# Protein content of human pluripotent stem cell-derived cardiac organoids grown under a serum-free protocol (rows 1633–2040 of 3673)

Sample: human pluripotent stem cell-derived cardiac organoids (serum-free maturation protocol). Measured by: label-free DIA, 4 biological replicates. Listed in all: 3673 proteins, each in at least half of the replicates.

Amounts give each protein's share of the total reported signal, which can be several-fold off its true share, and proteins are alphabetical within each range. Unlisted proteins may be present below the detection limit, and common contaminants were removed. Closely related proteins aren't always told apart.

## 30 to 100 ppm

| Gene name | Name |
| --- | --- |
| AAAS | Aladin |
| AAK1 | AP2-associated protein kinase 1 |
| AARS2 | Alanine--tRNA ligase, mitochondrial |
| ABHD11 | sn-1-specific diacylglycerol lipase ABHD11 |
| ACADS | Short-chain specific acyl-CoA dehydrogenase, mitochondrial |
| ACO1 | Cytoplasmic aconitate hydratase |
| ACP2 | Lysosomal acid phosphatase |
| ACSF3 | Malonate--CoA ligase ACSF3, mitochondrial |
| ACSL4 | Long-chain-fatty-acid--CoA ligase 4 |
| ADAM10 | Disintegrin and metalloproteinase domain-containing protein 10 |
| ADAMTSL4 | ADAMTS-like protein 4 |
| ADAR | Double-stranded RNA-specific adenosine deaminase |
| ADD3 | Gamma-adducin |
| ADK | Adenosine kinase |
| ADSL | Adenylosuccinate lyase |
| AFAP1 | Actin filament-associated protein 1 |
| AFDN | Afadin |
| ANAPC7 | Anaphase-promoting complex subunit 7 |
| AP2A2 | AP-2 complex subunit alpha-2 |
| APOOL | MICOS complex subunit MIC27 |
| ARPC1B | Actin-related protein 2/3 complex subunit 1B |
| ARSA | Arylsulfatase A |
| ATP6AP1 | V-type proton ATPase subunit S1 |
| ATP6V0A1 | V-type proton ATPase 116 kDa subunit a 1 |
| ATP6V1B2 | V-type proton ATPase subunit B, brain isoform |
| ATP6V1G1 | V-type proton ATPase subunit G 1 |
| ATXN10 | Ataxin-10 |
| AUH | Methylglutaconyl-CoA hydratase, mitochondrial |
| BACC1 | BPTF-associated chromatin complex component 1 |
| BAG6 | Large proline-rich protein BAG6 |
| BAK1 | Bcl-2 homologous antagonist/killer |
| BCLAF1 | Bcl-2-associated transcription factor 1 |
| BMP5 | Bone morphogenetic protein 5 |
| BOLA2 | BolA-like protein 2 |
| BPHL | Serine hydrolase BPHL |
| BZW1 | eIF5-mimic protein 2 |
| CALD1 | Caldesmon |
| CAMK2B | Calcium/calmodulin-dependent protein kinase type II subunit beta |
| CAPRIN1 | Caprin-1 |
| CARS1 | Cysteine--tRNA ligase, cytoplasmic |
| CARS2 | Probable cysteine--tRNA ligase, mitochondrial |
| CASP3 | Caspase-3 |
| CAVIN4 | Caveolae-associated protein 4 |
| CBR4 | 3-oxoacyl-[acyl-carrier-protein] reductase |
| CCDC127 | Coiled-coil domain-containing protein 127 |
| CCDC47 | PAT complex subunit CCDC47 |
| CCDC51 | Mitochondrial potassium channel |
| CDC37 | Hsp90 co-chaperone Cdc37 |
| CDH11 | Cadherin-11 |
| CDK5RAP3 | CDK5 regulatory subunit-associated protein 3 |
| CDS2 | Phosphatidate cytidylyltransferase 2 |
| CELF1 | CUGBP Elav-like family member 1 |
| CERS2 | Ceramide synthase 2 |
| CHCHD6 | MICOS complex subunit MIC25 |
| CHLSN | Protein cholesin |
| CKAP5 | Cytoskeleton-associated protein 5 |
| CNN2 | Calponin-2 |
| CNOT1 | CCR4-NOT transcription complex subunit 1 |
| CNOT2 | CCR4-NOT transcription complex subunit 2 |
| CNPY2 | Protein canopy homolog 2 |
| COL14A1 | Collagen alpha-1(XIV) chain |
| COL26A1 | Collagen alpha-1(XXVI) chain |
| COPS2 | COP9 signalosome complex subunit 2 |
| COPS3 | COP9 signalosome complex subunit 3 |
| COPS8 | COP9 signalosome complex subunit 8 |
| CPOX | Oxygen-dependent coproporphyrinogen-III oxidase, mitochondrial |
| CPSF7 | Cleavage and polyadenylation specificity factor subunit 7 |
| CRKL | Crk-like protein |
| CSNK2B | Casein kinase II subunit beta |
| CSTB | Cystatin-B |
| CSTF3 | Cleavage stimulation factor subunit 3 |
| CTBP1 | C-terminal-binding protein 1 |
| CTBP2 | C-terminal-binding protein 2 |
| CTNNBL1 | Beta-catenin-like protein 1 |
| CTPS1 | CTP synthase 1 |
| CTSA | Lysosomal protective protein |
| DCAF7 | DDB1- and CUL4-associated factor 7 |
| DCAKD | Dephospho-CoA kinase domain-containing protein |
| DCTN1 | Dynactin subunit 1 |
| DCTN3 | Dynactin subunit 3 |
| DDAH2 | Putative hydrolase DDAH2 |
| DHCR7 | 7-dehydrocholesterol reductase |
| DHRS4 | Dehydrogenase/reductase SDR family member 4 |
| DHTKD1 | 2-oxoadipate dehydrogenase complex component E1 |
| DIPK2A | Divergent protein kinase domain 2A |
| DNAJC19 | Mitochondrial import inner membrane translocase subunit TIM14 |
| DTNA | Dystrobrevin alpha |
| DTYMK | Thymidylate kinase |
| ECSIT | Evolutionarily conserved signaling intermediate in Toll pathway, mitochondrial |
| EIF3H | Eukaryotic translation initiation factor 3 subunit H |
| EIF3J | Eukaryotic translation initiation factor 3 subunit J |
| EMC10 | ER membrane protein complex subunit 10 |
| EMC4 | ER membrane protein complex subunit 4 |
| EML4 | Echinoderm microtubule-associated protein-like 4 |
| EPHB3 | Ephrin type-B receptor 3 |
| ERLIN1 | Erlin-1 |
| ERMP1 | Endoplasmic reticulum metallopeptidase 1 |
| ESD | S-formylglutathione hydrolase |
| ETF1 | Eukaryotic peptide chain release factor subunit 1 |
| F11R | Junctional adhesion molecule A |
| FAF2 | FAS-associated factor 2 |
| FBXO22 | F-box only protein 22 |
| FECH | Ferrochelatase, mitochondrial |
| FEN1 | Flap endonuclease 1 |
| FHL3 | Four and a half LIM domains protein 3 |
| FKBP4 | Peptidyl-prolyl cis-trans isomerase FKBP4 |
| FKBP5 | Peptidyl-prolyl cis-trans isomerase FKBP5 |
| FKBP8 | Peptidyl-prolyl cis-trans isomerase FKBP8 |
| FUBP3 | Far upstream element-binding protein 3 |
| FUCA1 | Tissue alpha-L-fucosidase |
| G3BP1 | Ras GTPase-activating protein-binding protein 1 |
| GAR1 | H/ACA ribonucleoprotein complex subunit 1 |
| GBA1 | Lysosomal acid glucosylceramidase |
| GBE1 | 1,4-alpha-glucan-branching enzyme |
| GDE1 | Glycerophosphodiester phosphodiesterase 1 |
| GLIPR2 | Golgi-associated plant pathogenesis-related protein 1 |
| GLOD4 | Glyoxalase domain-containing protein 4 |
| GLRX5 | Glutaredoxin-related protein 5, mitochondrial |
| GNAI1 | Guanine nucleotide-binding protein G(i) subunit alpha-1 |
| GNAQ | Guanine nucleotide-binding protein G(q) subunit alpha |
| GNG7 | Guanine nucleotide-binding protein G(I)/G(S)/G(O) subunit gamma-7 |
| GOLIM4 | Golgi integral membrane protein 4 |
| GPX4 | Phospholipid hydroperoxide glutathione peroxidase GPX4 |
| GRSF1 | G-rich sequence factor 1 |
| GSK3B | Glycogen synthase kinase-3 beta |
| GSTM3 | Glutathione S-transferase Mu 3 |
| GTPBP4 | GTP-binding protein 4 |
| H6PD | GDH/6PGL endoplasmic bifunctional protein |
| HACL1 | 2-hydroxyacyl-CoA lyase 1 |
| HARS2 | Histidine--tRNA ligase, mitochondrial |
| HAT1 | Histone acetyltransferase type B catalytic subunit |
| HEXA | Beta-hexosaminidase subunit alpha |
| HEXB | Beta-hexosaminidase subunit beta |
| HMGCL | Hydroxymethylglutaryl-CoA lyase, mitochondrial |
| HMGN1 | Non-histone chromosomal protein HMG-14 |
| HMGN3 | High mobility group nucleosome-binding domain-containing protein 3 |
| HMOX2 | Heme oxygenase 2 |
| HSD17B8 | (3R)-3-hydroxyacyl-CoA dehydrogenase |
| HSPA4L | Heat shock 70 kDa protein 4L |
| HSPB6 | Heat shock protein beta-6 |
| HTATSF1 | 17S U2 SnRNP complex component HTATSF1 |
| HTRA2 | Serine protease HTRA2, mitochondrial |
| HTRA3 | Serine protease HTRA3 |
| ISCA2 | Iron-sulfur cluster assembly 2 homolog, mitochondrial |
| ISYNA1 | Inositol-3-phosphate synthase 1 |
| ITGA5 | Integrin alpha-5 |
| KLC4 | Kinesin light chain 4 |
| KYAT3 | Kynurenine--oxoglutarate transaminase 3 |
| LARP1 | La-related protein 1 |
| LBR | Delta(14)-sterol reductase LBR |
| LCLAT1 | Lysocardiolipin acyltransferase 1 |
| LCMT1 | Leucine carboxyl methyltransferase 1 |
| LEMD3 | Inner nuclear membrane protein Man1 |
| LLGL1 | Lethal(2) giant larvae protein homolog 1 |
| LNPEP | Leucyl-cystinyl aminopeptidase |
| LPP | Lipoma-preferred partner |
| LRRC17 | Leucine-rich repeat-containing protein 17 |
| LRRFIP2 | Leucine-rich repeat flightless-interacting protein 2 |
| LSM12 | Protein LSM12 |
| LSM4 | U6 snRNA-associated Sm-like protein LSm4 |
| LSM7 | U6 snRNA-associated Sm-like protein LSm7 |
| LYPLA2 | Acyl-protein thioesterase 2 |
| LYRM7 | Complex III assembly factor LYRM7 |
| M6PR | Cation-dependent mannose-6-phosphate receptor |
| MAD1L1 | Mitotic spindle assembly checkpoint protein MAD1 |
| MAGT1 | Dolichyl-diphosphooligosaccharide--protein glycosyltransferase subunit MAGT1 |
| MANF | Mesencephalic astrocyte-derived neurotrophic factor |
| MAPK1 | Mitogen-activated protein kinase 1 |
| MARCHF5 | E3 ubiquitin-protein ligase MARCHF5 |
| MAT2B | Methionine adenosyltransferase 2 subunit beta |
| MATN2 | Matrilin-2 |
| MAVS | Mitochondrial antiviral-signaling protein |
| MCTS1 | Malignant T-cell-amplified sequence 1 |
| MECP2 | Methyl-CpG-binding protein 2 |
| MESD | LRP chaperone MESD |
| METAP1 | Methionine aminopeptidase 1 |
| METTL16 | RNA N(6)-adenosine-methyltransferase METTL16 |
| MFN2 | Mitofusin-2 |
| MIX23 | Protein MIX23 |
| MLYCD | Malonyl-CoA decarboxylase, mitochondrial |
| MMP14 | Matrix metalloproteinase-14 |
| MOB1B/MOB1A | MOB kinase activator 1B |
| MRC2 | C-type mannose receptor 2 |
| MRPL16 | Large ribosomal subunit protein uL16m |
| MRPL18 | Large ribosomal subunit protein uL18m |
| MRPL19 | Large ribosomal subunit protein bL19m |
| MRPL2 | Large ribosomal subunit protein uL2m |
| MRPL21 | Large ribosomal subunit protein bL21m |
| MRPL22 | Large ribosomal subunit protein uL22m |
| MRPL23 | Large ribosomal subunit protein uL23m |
| MRPL4 | Large ribosomal subunit protein uL4m |
| MRPL41 | Large ribosomal subunit protein mL41 |
| MRPL47 | Large ribosomal subunit protein uL29m |
| MRPL57 | Large ribosomal subunit protein mL63 |
| MRPS10 | Small ribosomal subunit protein uS10m |
| MRPS12 | Small ribosomal subunit protein uS12m |
| MRPS16 | Small ribosomal subunit protein bS16m |
| MRPS17 | Small ribosomal subunit protein uS17m |
| MRPS35 | Small ribosomal subunit protein mS35 |
| MRPS9 | Small ribosomal subunit protein uS9m |
| MSRB2 | Methionine-R-sulfoxide reductase B2, mitochondrial |
| MTFP1 | Mitochondrial fission process protein 1 |
| MTFR1L | Mitochondrial fission regulator 1-like |
| MTIF2 | Translation initiation factor IF-2, mitochondrial |
| MTOR | Serine/threonine-protein kinase mTOR |
| MTTP | Microsomal triglyceride transfer protein large subunit |
| MTX1 | Metaxin-1 |
| MVK | Mevalonate kinase |
| MVP | Major vault protein |
| MYG1 | MYG1 exonuclease |
| MYLK3 | Myosin light chain kinase 3 |
| MYO6 | Unconventional myosin-VI |
| MYOM2 | Myomesin-2 |
| NAA15 | N-alpha-acetyltransferase 15, NatA auxiliary subunit |
| NADK2 | NAD kinase 2, mitochondrial |
| NAE1 | NEDD8-activating enzyme E1 regulatory subunit |
| NAGK | N-acetyl-D-glucosamine kinase |
| NAPA | Alpha-soluble NSF attachment protein |
| NAT10 | RNA cytidine acetyltransferase |
| NAXE | NAD(P)H-hydrate epimerase |
| NCBP2 | Nuclear cap-binding protein subunit 2 |
| NCSTN | Nicastrin |
| NDRG3 | Protein NDRG3 |
| NDUFA3 | NADH dehydrogenase [ubiquinone] 1 alpha subcomplex subunit 3 |
| NDUFAF2 | NADH dehydrogenase [ubiquinone] 1 alpha subcomplex assembly factor 2 |
| NDUFV3 | NADH dehydrogenase [ubiquinone] flavoprotein 3, mitochondrial |
| NEK9 | Serine/threonine-protein kinase Nek9 |
| NKX2-5 | Homeobox protein Nkx-2.5 |
| NPTN | Neuroplastin |
| NRBP1 | Nuclear receptor-binding protein |
| NSFL1C | NSFL1 cofactor p47 |
| NSUN2 | RNA cytosine C(5)-methyltransferase NSUN2 |
| NT5DC2 | 5'-nucleotidase domain-containing protein 2 |
| NUBP1 | Cytosolic Fe-S cluster assembly factor NUBP1 |
| NUBPL | Iron-sulfur cluster transfer protein NUBPL |
| NUCB2 | Nucleobindin-2 |
| NUDT5 | ADP-sugar pyrophosphatase |
| NXN | Nucleoredoxin |
| OBSL1 | Obscurin-like protein 1 |
| OPA3 | Optic atrophy 3 protein |
| OXCT1 | Succinyl-CoA:3-ketoacid coenzyme A transferase 1, mitochondrial |
| PACSIN2 | Protein kinase C and casein kinase substrate in neurons protein 2 |
| PAIP1 | Polyadenylate-binding protein-interacting protein 1 |
| PALLD | Palladin |
| PDK2 | [Pyruvate dehydrogenase (acetyl-transferring)] kinase isozyme 2, mitochondrial |
| PDLIM7 | PDZ and LIM domain protein 7 |
| PFAS | Phosphoribosylformylglycinamidine synthase |
| PGAM5 | Serine/threonine-protein phosphatase PGAM5, mitochondrial |
| PGM2 | Phosphopentomutase |
| PIN1 | Peptidyl-prolyl cis-trans isomerase NIMA-interacting 1 |
| PLBD1 | Phospholipase B-like 1 |
| PLEKHA5 | Pleckstrin homology domain-containing family A member 5 |
| PLOD3 | Multifunctional procollagen lysine hydroxylase and glycosyltransferase LH3 |
| PLS3 | Plastin-3 |
| PLXNB2 | Plexin-B2 |
| PMPCA | Mitochondrial-processing peptidase subunit alpha |
| PMPCB | Mitochondrial-processing peptidase subunit beta |
| PMVK | Phosphomevalonate kinase |
| POFUT1 | GDP-fucose protein O-fucosyltransferase 1 |
| POLDIP2 | Polymerase delta-interacting protein 2 |
| POLR2B | DNA-directed RNA polymerase II subunit RPB2 |
| POLR2C | DNA-directed RNA polymerase II subunit RPB3 |
| PPA1 | Inorganic pyrophosphatase |
| PPIL1 | Peptidyl-prolyl cis-trans isomerase-like 1 |
| PPM1G | Protein phosphatase 1G |
| PPP1R7 | Protein phosphatase 1 regulatory subunit 7 |
| PPP2R5D | Serine/threonine-protein phosphatase 2A 56 kDa regulatory subunit delta isoform |
| PREB | Guanine nucleotide-exchange factor SEC12 |
| PRKAA1 | 5'-AMP-activated protein kinase catalytic subunit alpha-1 |
| PRKRA | Interferon-inducible double-stranded RNA-dependent protein kinase activator A |
| PRPF40A | Pre-mRNA-processing factor 40 homolog A |
| PRPF6 | Pre-mRNA-processing factor 6 |
| PSAT1 | Phosphoserine aminotransferase |
| PSMA3 | Proteasome subunit alpha type-3 |
| PSMB1 | Proteasome subunit beta type-1 |
| PSMD5 | 26S proteasome non-ATPase regulatory subunit 5 |
| PSMD9 | 26S proteasome non-ATPase regulatory subunit 9 |
| PTGFRN | Prostaglandin F2 receptor negative regulator |
| PTK7 | Inactive tyrosine-protein kinase 7 |
| PTMA | Prothymosin alpha |
| PTPN23 | Tyrosine-protein phosphatase non-receptor type 23 |
| PURA | Transcriptional activator protein Pur-alpha |
| PURB | Transcriptional regulator protein Pur-beta |
| RAD21 | Double-strand-break repair protein rad21 homolog |
| RANGAP1 | Ran GTPase-activating protein 1 |
| RAP1B | Ras-related protein Rap-1b |
| RAP2B | Ras-related protein Rap-2b |
| RBM3 | RNA-binding protein 3 |
| RBM8A | RNA-binding protein 8A |
| RBPMS | RNA-binding protein with multiple splicing |
| RCC1 | Regulator of chromosome condensation |
| RCC2 | Protein RCC2 |
| RDH11 | Retinol dehydrogenase 11 |
| RIDA | 2-iminobutanoate/2-iminopropanoate deaminase |
| RNPS1 | RNA-binding protein with serine-rich domain 1 |
| ROR1 | Inactive tyrosine-protein kinase transmembrane receptor ROR1 |
| RPA3 | Replication protein A 14 kDa subunit |
| RPRD1B | Regulation of nuclear pre-mRNA domain-containing protein 1B |
| S100A16 | Protein S100-A16 |
| SARS2 | Serine--tRNA ligase, mitochondrial |
| SART3 | Spliceosome associated factor 3, U4/U6 recycling protein |
| SCAMP1 | Secretory carrier-associated membrane protein 1 |
| SCFD1 | Sec1 family domain-containing protein 1 |
| SCRIB | Protein scribble homolog |
| SEPTIN5 | Septin-5 |
| SEPTIN6 | Septin-6 |
| SERPINB6 | Serpin B6 |
| SERPINB9 | Serpin B9 |
| SERPINF1 | Pigment epithelium-derived factor |
| SH3GLB1 | Endophilin-B1 |
| SLC1A5 | Neutral amino acid transporter B(0) |
| SLC25A22 | Mitochondrial glutamate carrier 1 |
| SLC30A9 | Proton-coupled zinc antiporter SLC30A9, mitochondrial |
| SLC44A2 | Choline transporter-like protein 2 |
| SMARCA1 | SWI/SNF-related matrix-associated actin-dependent regulator of chromatin subfamily A member 1 |
| SMARCE1 | SWI/SNF-related matrix-associated actin-dependent regulator of chromatin subfamily E member 1 |
| SNRNP40 | U5 small nuclear ribonucleoprotein 40 kDa protein |
| SNX6 | Sorting nexin-6 |
| SNX9 | Sorting nexin-9 |
| SPATA20 | Spermatogenesis-associated protein 20 |
| SPG7 | Mitochondrial inner membrane m-AAA protease component paraplegin |
| SPNS1 | Protein spinster homolog 1 |
| SPRYD4 | SPRY domain-containing protein 4 |
| SPTB | Spectrin beta chain, erythrocytic |
| SRPRA | Signal recognition particle receptor subunit alpha |
| SRSF5 | Serine/arginine-rich splicing factor 5 |
| ST3GAL1 | CMP-N-acetylneuraminate-beta-galactosamide-alpha-2,3-sialyltransferase 1 |
| STAT1 | Signal transducer and activator of transcription 1-alpha/beta |
| STK26 | Serine/threonine-protein kinase 26 |
| STRN | Striatin |
| SULT1A1 | Sulfotransferase 1A1 |
| SUN1 | SUN domain-containing protein 1 |
| SYNGR1 | Synaptogyrin-1 |
| SYNPO2 | Synaptopodin-2 |
| TACO1 | Translational activator of cytochrome c oxidase 1 |
| TAGLN2 | Transgelin-2 |
| TANC2 | Protein TANC2 |
| TBC1D4 | TBC1 domain family member 4 |
| TBRG4 | FAST kinase domain-containing protein 4 |
| TEX10 | Testis-expressed protein 10 |
| TFG | Protein TFG |
| THOC2 | THO complex subunit 2 |
| TIA1 | Cytotoxic granule associated RNA binding protein TIA1 |
| TIMM21 | Mitochondrial import inner membrane translocase subunit Tim21 |
| TIMM22 | Mitochondrial import inner membrane translocase subunit Tim22 |
| TMEM205 | Transmembrane protein 205 |
| TMX4 | Thioredoxin-related transmembrane protein 4 |
| TPD52L2 | Tumor protein D54 |
| TPR | Nucleoprotein TPR |
| TTC19 | Tetratricopeptide repeat protein 19, mitochondrial |
| TWF2 | Twinfilin-2 |
| TXNDC17 | Thioredoxin domain-containing protein 17 |
| UBA2 | SUMO-activating enzyme subunit 2 |
| UBA3 | NEDD8-activating enzyme E1 catalytic subunit |
| UBE2V1 | Ubiquitin-conjugating enzyme E2 variant 1 |
| UFM1 | Ubiquitin-fold modifier 1 |
| USP11 | Ubiquitin carboxyl-terminal hydrolase 11 |
| USP39 | Ubiquitin carboxyl-terminal hydrolase 39 |
| UTRN | Utrophin |
| VKORC1L1 | Vitamin K epoxide reductase complex subunit 1-like protein 1 |
| VPS26A | Vacuolar protein sorting-associated protein 26A |
| VPS29 | Vacuolar protein sorting-associated protein 29 |
| VTA1 | Vacuolar protein sorting-associated protein VTA1 homolog |
| VWA8 | von Willebrand factor A domain-containing protein 8 |
| WNT5A | Protein Wnt-5a |
| XPNPEP1 | Xaa-Pro aminopeptidase 1 |
| YARS2 | Tyrosine--tRNA ligase, mitochondrial |
| YTHDC1 | YTH domain-containing protein 1 |
| ZMPSTE24 | CAAX prenyl protease 1 homolog |
| ZNF512 | Zinc finger protein 512 |

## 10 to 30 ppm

| Gene name | Description |
| --- | --- |
| ABCE1 | ATP-binding cassette sub-family E member 1 |
| ACTR1B | Beta-centractin |
| ADCY5 | Adenylate cyclase type 5 |
| CLIC5 | Chloride intracellular channel protein 5 |
| COL6A3 | Collagen alpha-3(VI) chain |
| COLGALT1 | Procollagen galactosyltransferase 1 |
| COQ8A | Atypical kinase COQ8A, mitochondrial |
| CORIN | Atrial natriuretic peptide-converting enzyme |
| CSDE1 | Cold shock domain-containing protein E1 |
| DDB1 | DNA damage-binding protein 1 |
| EIF6 | Eukaryotic translation initiation factor 6 |
| FIP1L1 | Pre-mRNA 3'-end-processing factor FIP1 |
| GMPPB | Mannose-1-phosphate guanylyltransferase catalytic subunit beta |
| GTPBP1 | GTP-binding protein 1 |
| HACD3 | Very-long-chain (3R)-3-hydroxyacyl-CoA dehydratase 3 |
| HGS | Hepatocyte growth factor-regulated tyrosine kinase substrate |
| IMPA1 | Inositol monophosphatase 1 |
| MAP1S | Microtubule-associated protein 1S |
| MAPK3 | Mitogen-activated protein kinase 3 |
| MMP2 | 72 kDa type IV collagenase |
| MRPL40 | Large ribosomal subunit protein mL40 |
| MRPL50 | Large ribosomal subunit protein mL50 |
| MYBBP1A | Myb-binding protein 1A |
| NDUFAF1 | Complex I intermediate-associated protein 30, mitochondrial |
| NEK7 | Serine/threonine-protein kinase Nek7 |
| NFU1 | NFU1 iron-sulfur cluster scaffold homolog, mitochondrial |
| PDCD5 | Programmed cell death protein 5 |
| PITRM1 | Presequence protease, mitochondrial |
| POLDIP3 | Polymerase delta-interacting protein 3 |
| RAB31 | Ras-related protein Rab-31 |
| SELENOF | Selenoprotein F |
| SH3BGRL | Adapter SH3BGRL |
| THYN1 | Thymocyte nuclear protein 1 |
| TIMM23 | Mitochondrial import inner membrane translocase subunit Tim23 |
| TIMM8B | Mitochondrial import inner membrane translocase subunit Tim8 B |
| UBE2K | Ubiquitin-conjugating enzyme E2 K |
| UROD | Uroporphyrinogen decarboxylase |
| WDR18 | WD repeat-containing protein 18 |